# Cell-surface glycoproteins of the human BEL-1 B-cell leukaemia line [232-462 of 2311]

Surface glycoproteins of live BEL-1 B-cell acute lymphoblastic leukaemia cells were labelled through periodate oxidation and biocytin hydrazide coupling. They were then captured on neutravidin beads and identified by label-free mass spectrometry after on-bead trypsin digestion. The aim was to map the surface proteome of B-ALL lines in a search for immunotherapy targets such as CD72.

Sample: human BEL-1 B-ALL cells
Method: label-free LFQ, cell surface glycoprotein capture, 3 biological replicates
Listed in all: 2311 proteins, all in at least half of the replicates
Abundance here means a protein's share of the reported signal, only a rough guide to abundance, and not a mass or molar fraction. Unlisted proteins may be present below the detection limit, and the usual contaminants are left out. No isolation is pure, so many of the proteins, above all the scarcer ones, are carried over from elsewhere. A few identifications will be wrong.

Rank,Symbol,Protein,Abundance (ppm),Usual location
232,CFL1,Cofilin-1,670,nucleus and cytoplasm
233,HNRNPA3,Heterogeneous nuclear ribonucleoprotein A3,670,nucleus
234,EEF2,Elongation factor 2,660,cytoplasm and nucleus
235,VDAC2,Non-selective voltage-gated ion channel VDAC2,660,mitochondrion and membrane
236,ACTC1/ACTA1,"Actin, alpha cardiac muscle 1",660,cytoplasm and cytoskeleton
237,TCP1,T-complex protein 1 subunit alpha,660,cytoplasm and cytosol
238,MFGE8,Lactadherin,660,membrane and secreted
239,CD99L2,CD99 antigen-like protein 2,660,cell membrane and cell junction
240,RPL8,Large ribosomal subunit protein uL2,640,cytoplasm
241,SLC25A11,Mitochondrial 2-oxoglutarate/malate carrier protein,640,mitochondrion
242,ATP1A3,Sodium/potassium-transporting ATPase subunit alpha-3,630,cell membrane
243,NOP58,Nucleolar protein 58,630,nucleus and nucleolus
244,RPS24,Small ribosomal subunit protein eS24,630,cytoplasm and nucleus
245,COPA,Coatomer subunit alpha,630,cytoplasm and Golgi
246,ARF5,ADP-ribosylation factor 5,630,Golgi and cytoplasm
247,ITGAL,Integrin alpha-L,630,cell membrane
248,PTPN6,Tyrosine-protein phosphatase non-receptor type 6,620,cytoplasm and nucleus
249,MCM5,DNA replication licensing factor MCM5,620,nucleus and chromosome
250,KPNB1,Importin subunit beta-1,620,cytoplasm and nucleus
251,HP1BP3,Heterochromatin protein 1-binding protein 3,620,nucleus and chromosome
252,CD58,Lymphocyte function-associated antigen 3,610,cell membrane
253,MYO18A,Unconventional myosin-XVIIIa,610,Golgi and cytoplasm
254,RPL34,Large ribosomal subunit protein eL34,600,cytoplasm and cytosol
255,DDX21,Nucleolar RNA helicase 2,600,nucleus and nucleolus
256,TOP2A,DNA topoisomerase 2-alpha,600,cytoplasm and nucleus
257,EEF1G,Elongation factor 1-gamma,600,
258,RPL10A,Large ribosomal subunit protein uL1,600,cytoplasm
259,SLC2A1,"Solute carrier family 2, facilitated glucose transporter member 1",590,cell membrane and melanosome
260,HNRNPC,Heterogeneous nuclear ribonucleoproteins C1/C2,590,nucleus
261,RPL27,Large ribosomal subunit protein eL27,590,cytoplasm and cytosol
262,VPS13C,Intermembrane lipid transfer protein VPS13C,580,mitochondrion and lipid droplet
263,PDCD6IP,Programmed cell death 6-interacting protein,570,cytoplasm and cytosol
264,PDS5B,Sister chromatid cohesion protein PDS5 homolog B,570,nucleus
265,NUP93,Nuclear pore complex protein Nup93,560,nucleus and nuclear pore complex
266,ITGB2,Integrin beta-2,560,cell membrane and membrane raft
267,NUP210,Nuclear pore membrane glycoprotein 210,560,nucleus and nuclear pore complex
268,XRCC5,X-ray repair cross-complementing protein 5,560,nucleus and nucleolus
269,DKC1,H/ACA ribonucleoprotein complex subunit DKC1,550,nucleus and nucleolus
270,NECTIN1,Nectin-1,550,cell membrane and cell junction
271,STT3B,Dolichyl-diphosphooligosaccharide--protein glycosyltransferase subunit STT3B,540,endoplasmic reticulum
272,RPS4X,"Small ribosomal subunit protein eS4, X isoform",540,cytoplasm and nucleus
273,RPS18,Small ribosomal subunit protein uS13,540,cytoplasm
274,CELSR2,Cadherin EGF LAG seven-pass G-type receptor 2,540,cell membrane
275,FARSA,Phenylalanine--tRNA ligase alpha subunit,540,cytoplasm
276,RPL5,Large ribosomal subunit protein uL18,540,cytoplasm and nucleus
277,MPZL1,Myelin protein zero-like protein 1,540,membrane
278,H1-2,Histone H1.2,530,nucleus and chromosome
279,DOCK2,Dedicator of cytokinesis protein 2,530,endomembrane system and cytoplasm
280,HNRNPA2B1,Heterogeneous nuclear ribonucleoproteins A2/B1,530,nucleus and nucleoplasm
281,GCN1,Stalled ribosome sensor GCN1,530,cytoplasm
282,NPEPPS,Puromycin-sensitive aminopeptidase,530,cytoplasm and cytosol
283,PABPC1/PABPC3,Polyadenylate-binding protein 1,530,cytoplasm and stress granule
284,RPS12,Small ribosomal subunit protein eS12,530,cytoplasm and nucleus
285,PDGFRB,Platelet-derived growth factor receptor beta,530,cell membrane and cytoplasmic vesicle
286,PGAM5,"Serine/threonine-protein phosphatase PGAM5, mitochondrial",520,mitochondrion
287,HNRNPA1/HNRNPA1L2,Heterogeneous nuclear ribonucleoprotein A1,520,nucleus and cytoplasm
288,IL7R,Interleukin-7 receptor subunit alpha,510,cell membrane and secreted
289,BTK,Tyrosine-protein kinase BTK,510,cytoplasm and cell membrane
290,HNRNPK,Heterogeneous nuclear ribonucleoprotein K,510,cytoplasm and nucleus
291,PHF6,PHD finger protein 6,510,nucleus and nucleolus
292,TSPAN14,Tetraspanin-14,510,cell membrane
293,CCT3,T-complex protein 1 subunit gamma,510,cytoplasm
294,SMC4,Structural maintenance of chromosomes protein 4,510,nucleus and cytoplasm
295,ALDH18A1,Delta-1-pyrroline-5-carboxylate synthase,500,mitochondrion
296,NUP205,Nuclear pore complex protein Nup205,500,nucleus and nuclear pore complex
297,TRIM28,Transcription intermediary factor 1-beta,500,nucleus
298,DSP,Desmoplakin,500,cell junction and desmosome
299,HNRNPA0,Heterogeneous nuclear ribonucleoprotein A0,500,nucleus
300,MDH2,"Malate dehydrogenase, mitochondrial",500,mitochondrion
301,SMC2,Structural maintenance of chromosomes protein 2,490,nucleus and cytoplasm
302,AFG3L2,Mitochondrial inner membrane m-AAA protease component AFG3L2,490,mitochondrion
303,IQGAP1,Ras GTPase-activating-like protein IQGAP1,490,cell membrane and nucleus
304,PTPRCAP,Protein tyrosine phosphatase receptor type C-associated protein,490,membrane
305,TGFBR2,TGF-beta receptor type-2,490,cell membrane and membrane raft
306,SLC7A6,Y+L amino acid transporter 2,490,cell membrane
307,SLC16A1,Monocarboxylate transporter 1,490,cell membrane and basolateral cell membrane
308,P4HB,Protein disulfide-isomerase,480,endoplasmic reticulum and melanosome
309,CTPS1,CTP synthase 1,480,cytoplasm and cytosol
310,DDX17,Probable ATP-dependent RNA helicase DDX17,480,nucleus and nucleolus
311,RPL6,Large ribosomal subunit protein eL6,480,cytoplasm and cytosol
312,NAMPT,Nicotinamide phosphoribosyltransferase,480,nucleus and cytoplasm
313,SLC19A1,Reduced folate transporter,470,cell membrane and apical cell membrane
314,BTN2A1,Butyrophilin subfamily 2 member A1,470,membrane
315,PLXNA1,Plexin-A1,470,cell membrane
316,FASN,Fatty acid synthase,470,cytoplasm and melanosome
317,CAPN1,Calpain-1 catalytic subunit,460,cytoplasm and cell membrane
318,BDH1,"D-beta-hydroxybutyrate dehydrogenase, mitochondrial",460,mitochondrion
319,ATP2A2,Sarcoplasmic/endoplasmic reticulum calcium ATPase 2,460,endoplasmic reticulum and sarcoplasmic reticulum membrane
320,SEMA4D,Semaphorin-4D,460,cell membrane
321,CD96,T-cell surface protein tactile,460,membrane
322,ADAM17,Disintegrin and metalloproteinase domain-containing protein 17,460,cell membrane
323,RPL19,Large ribosomal subunit protein eL19,460,cytoplasm
324,HCFC1,Host cell factor 1,460,cytoplasm and nucleus
325,CNNM4,Metal transporter CNNM4,460,cell membrane
326,SLC12A6,Solute carrier family 12 member 6,460,cell membrane and basolateral cell membrane
327,RPL12,Large ribosomal subunit protein uL11,460,cytoplasm
328,ABCD3,ATP-binding cassette sub-family D member 3,450,peroxisome
329,DNM2,Dynamin-2,450,cytoplasm and cytoskeleton
330,DOCK8,Dedicator of cytokinesis protein 8,450,cytoplasm and cell membrane
331,GYPC,Glycophorin-C,440,cell membrane
332,VLDLR,Very low-density lipoprotein receptor,440,cell membrane and membrane
333,MARS1,"Methionine--tRNA ligase, cytoplasmic",440,cytoplasm and cytosol
334,STT3A,Dolichyl-diphosphooligosaccharide--protein glycosyltransferase subunit STT3A,440,endoplasmic reticulum
335,PCDH9,Protocadherin-9,440,cell membrane
336,RPS13,Small ribosomal subunit protein uS15,430,cytoplasm and nucleus
337,SLC25A20,Mitochondrial carnitine/acylcarnitine carrier protein,430,mitochondrion
338,LY9,T-lymphocyte surface antigen Ly-9,430,membrane and cell membrane
339,SHMT2,"Serine hydroxymethyltransferase, mitochondrial",430,mitochondrion and cytoplasm
340,SLC44A1,Choline transporter-like protein 1,420,cell membrane and mitochondrion
341,JUP,Junction plakoglobin,410,cell junction and adherens junction
342,RPL15,Large ribosomal subunit protein eL15,410,cytoplasm
343,RARS1,"Arginine--tRNA ligase, cytoplasmic",410,cytoplasm and cytosol
344,NONO,Non-POU domain-containing octamer-binding protein,410,nucleus and nucleolus
345,SMC1A,Structural maintenance of chromosomes protein 1A,410,nucleus and chromosome
346,HNRNPF,Heterogeneous nuclear ribonucleoprotein F,410,nucleus and nucleoplasm
347,MCM2,DNA replication licensing factor MCM2,410,nucleus and chromosome
348,OPA1,"Dynamin-like GTPase OPA1, mitochondrial",400,mitochondrion
349,FARSB,Phenylalanine--tRNA ligase beta subunit,400,cytoplasm
350,TUBB8,Tubulin beta-8 chain,400,cytoplasm and cytoskeleton
351,COPG1,Coatomer subunit gamma-1,390,cytoplasm and Golgi
352,SRRM2,Serine/arginine repetitive matrix protein 2,390,nucleus
353,RANBP2,E3 SUMO-protein ligase RanBP2,390,nucleus and nuclear pore complex
354,CYC1,"Cytochrome c1, heme protein, mitochondrial",390,mitochondrion
355,UPF1,Regulator of nonsense transcripts 1,390,cytoplasm and p-body
356,CSE1L,Exportin-2,390,cytoplasm and nucleus
357,SUPT16H,FACT complex subunit SPT16,390,nucleus and chromosome
358,HADHA,"Trifunctional enzyme subunit alpha, mitochondrial",390,mitochondrion
359,IGF2BP3,Insulin-like growth factor 2 mRNA-binding protein 3,380,nucleus and cytoplasm
360,SDCBP,Syntenin-1,380,cell junction and focal adhesion
361,CYFIP2,Cytoplasmic FMR1-interacting protein 2,380,cytoplasm and nucleus
362,FLII,Protein flightless-1 homolog,380,nucleus and cytoplasm
363,ESYT2,Extended synaptotagmin-2,380,cell membrane and endoplasmic reticulum
364,ATP8A1,Phospholipid-transporting ATPase IA,380,cytoplasmic vesicle and secretory vesicle
365,TRPV2,Transient receptor potential cation channel subfamily V member 2,380,cell membrane and cytoplasm
366,SYNCRIP,Heterogeneous nuclear ribonucleoprotein Q,380,cytoplasm and microsome
367,TECR,Very-long-chain enoyl-CoA reductase,380,endoplasmic reticulum
368,FLOT1,Flotillin-1,380,cell membrane and endosome
369,PACC1,Proton-activated chloride channel,380,cell membrane
370,CD46,Membrane cofactor protein,380,cytoplasmic vesicle and secretory vesicle
371,SLC38A5,Sodium-coupled neutral amino acid transporter 5,370,cell membrane
372,GALK1,Galactokinase,370,
373,CD99,CD99 antigen,370,membrane
374,SMC3,Structural maintenance of chromosomes protein 3,370,nucleus and chromosome
375,PFN1,Profilin-1,370,cytoplasm and cytoskeleton
376,SLC25A1,"Tricarboxylate transport protein, mitochondrial",360,mitochondrion
377,INPP5D,"Phosphatidylinositol 3,4,5-trisphosphate 5-phosphatase 1",360,cytoplasm and cell membrane
378,TOP3A,DNA topoisomerase 3-alpha,360,mitochondrion
379,PPA1,Inorganic pyrophosphatase,360,cytoplasm
380,RAB14,Ras-related protein Rab-14,360,recycling endosome and early endosome membrane
381,HUWE1,E3 ubiquitin-protein ligase HUWE1,360,cytoplasm and nucleus
382,HNRNPL,Heterogeneous nuclear ribonucleoprotein L,360,nucleus and nucleoplasm
383,PRPF40A,Pre-mRNA-processing factor 40 homolog A,350,nucleus
384,RBM39,RNA-binding protein 39,350,nucleus
385,SLC25A12,"Electrogenic aspartate/glutamate antiporter SLC25A12, mitochondrial",350,mitochondrion
386,DHX15,ATP-dependent RNA helicase DHX15,350,nucleus and nucleolus
387,FLOT2,Flotillin-2,350,cell membrane and membrane
388,ARHGEF2,Rho guanine nucleotide exchange factor 2,350,cytoplasm and cytoskeleton
389,VDAC3,Non-selective voltage-gated ion channel VDAC3,350,mitochondrion and membrane
390,IKZF1,DNA-binding protein Ikaros,340,nucleus and cytoplasm
391,SPINT1,Kunitz-type protease inhibitor 1,340,secreted and cytoplasm
392,NECTIN2,Nectin-2,340,cell membrane
393,XRCC6,X-ray repair cross-complementing protein 6,340,nucleus and chromosome
394,EFNB2,Ephrin-B2,340,cell membrane and cell junction
395,CDK6,Cyclin-dependent kinase 6,340,cytoplasm and nucleus
396,UNC45A,Protein unc-45 homolog A,340,cytoplasm and perinuclear region
397,MSH2,DNA mismatch repair protein Msh2,340,nucleus and chromosome
398,IL1RAP,Interleukin-1 receptor accessory protein,330,cell membrane and secreted
399,DLST,"Dihydrolipoyllysine-residue succinyltransferase component of 2-oxoglutarate dehydrogenase complex, mitochondrial",330,mitochondrion and nucleus
400,FLNA,Filamin-A,330,cytoplasm and cell cortex
401,EIF3F,Eukaryotic translation initiation factor 3 subunit F,330,cytoplasm
402,GTPBP4,GTP-binding protein 4,330,nucleus and nucleolus
403,DLAT,"Dihydrolipoyllysine-residue acetyltransferase component of pyruvate dehydrogenase complex, mitochondrial",330,mitochondrion
404,PDIA6,Protein disulfide-isomerase A6,330,endoplasmic reticulum and cell membrane
405,EFTUD2,116 kDa U5 small nuclear ribonucleoprotein component,330,nucleus
406,NUP133,Nuclear pore complex protein Nup133,330,nucleus and nuclear pore complex
407,SLC39A10,Zinc transporter ZIP10,330,cell membrane and apical cell membrane
408,PRPF6,Pre-mRNA-processing factor 6,330,nucleus and nucleoplasm
409,NSUN2,RNA cytosine C(5)-methyltransferase NSUN2,330,nucleus and nucleolus
410,SPG7,Mitochondrial inner membrane m-AAA protease component paraplegin,330,mitochondrion
411,ABCF2,ATP-binding cassette sub-family F member 2,330,
412,DDX24,ATP-dependent RNA helicase DDX24,320,cytoplasm and nucleus
413,PPIA,Peptidyl-prolyl cis-trans isomerase A,320,cytoplasm and secreted
414,HNRNPUL2,Heterogeneous nuclear ribonucleoprotein U-like protein 2,320,nucleus
415,ADNP,Activity-dependent neuroprotector homeobox protein,320,nucleus and chromosome
416,EIF4A1,Eukaryotic initiation factor 4A-I,320,cytoplasm and perinuclear region
417,DDX3X/DDX3Y,ATP-dependent RNA helicase DDX3X,320,cell membrane and nucleus
418,NDUFS1,"NADH-ubiquinone oxidoreductase 75 kDa subunit, mitochondrial",310,mitochondrion
419,TRAP1,"Heat shock protein 75 kDa, mitochondrial",310,mitochondrion
420,NDUFA9,"NADH dehydrogenase [ubiquinone] 1 alpha subcomplex subunit 9, mitochondrial",310,mitochondrion
421,RBBP4,Histone-binding protein RBBP4,310,nucleus and chromosome
422,HLA-DPB1,"HLA class II histocompatibility antigen, DP beta 1 chain",310,cell membrane and endoplasmic reticulum
423,ATP13A3,Polyamine-transporting ATPase 13A3,310,recycling endosome membrane and early endosome membrane
424,PDS5A,Sister chromatid cohesion protein PDS5 homolog A,310,nucleus
425,STOML2,"Stomatin-like protein 2, mitochondrial",310,cell membrane and mitochondrion
426,SLC43A1,Large neutral amino acids transporter small subunit 3,310,cell membrane and apical cell membrane
427,IGF2R,Cation-independent mannose-6-phosphate receptor,310,Golgi and endosome membrane
428,ACAA2,"3-ketoacyl-CoA thiolase, mitochondrial",310,mitochondrion
429,SNRPD1,Small nuclear ribonucleoprotein Sm D1,300,cytoplasm and cytosol
430,RBM14,RNA-binding protein 14,300,nucleus and nucleolus
431,MCM3,DNA replication licensing factor MCM3,300,nucleus and chromosome
432,HSPH1,Heat shock protein 105 kDa,300,cytoplasm
433,CYFIP1,Cytoplasmic FMR1-interacting protein 1,300,cytoplasm and perinuclear region
434,CALR,Calreticulin,300,endoplasmic reticulum and cytoplasm
435,PRPS1,Ribose-phosphate pyrophosphokinase 1,300,
436,ILF3,Interleukin enhancer-binding factor 3,300,nucleus and nucleolus
437,RAB11B/RAB11A,Ras-related protein Rab-11B,300,recycling endosome membrane and cytoplasmic vesicle
438,ETFA,"Electron transfer flavoprotein subunit alpha, mitochondrial",290,mitochondrion
439,PCBP1,Poly(rC)-binding protein 1,290,nucleus and cytoplasm
440,RFC5,Replication factor C subunit 5,290,nucleus
441,NCAPD2,Condensin complex subunit 1,290,nucleus and cytoplasm
442,PGK1,Phosphoglycerate kinase 1,290,cytoplasm and cytosol
443,YWHAQ,14-3-3 protein theta,290,cytoplasm
444,PSMD3,26S proteasome non-ATPase regulatory subunit 3,290,
445,ERLIN2,Erlin-2,290,endoplasmic reticulum
446,DDOST,Dolichyl-diphosphooligosaccharide--protein glycosyltransferase 48 kDa subunit,290,endoplasmic reticulum
447,EIF3A,Eukaryotic translation initiation factor 3 subunit A,290,cytoplasm
448,TKT,Transketolase,290,
449,RB1,Retinoblastoma-associated protein,290,nucleus and cytoplasm
450,IRAG2,"Inositol 1,4,5-triphosphate receptor associated 2",290,cytoplasm and endoplasmic reticulum
451,MTHFD1,"C-1-tetrahydrofolate synthase, cytoplasmic",290,cytoplasm
452,UHRF1,E3 ubiquitin-protein ligase UHRF1,290,nucleus
453,DNAJB11,DnaJ homolog subfamily B member 11,290,endoplasmic reticulum
454,PAICS,Bifunctional phosphoribosylaminoimidazole carboxylase/phosphoribosylaminoimidazole succinocarboxamide synthetase,280,
455,CCT2,T-complex protein 1 subunit beta,280,cytoplasm
456,SLAMF1,Signaling lymphocytic activation molecule,280,cell membrane and secreted
457,NCKAP1L,Nck-associated protein 1-like,280,cell membrane and cytoplasm
458,FAM120A,Constitutive coactivator of PPAR-gamma-like protein 1,280,cytoplasm and cell membrane
459,PDCD11,Protein RRP5 homolog,280,nucleus and nucleolus
460,LY75,Lymphocyte antigen 75,280,membrane
461,CCT4,T-complex protein 1 subunit delta,280,cytoplasm and melanosome
462,ESAM,Endothelial cell-selective adhesion molecule,280,cell junction and adherens junction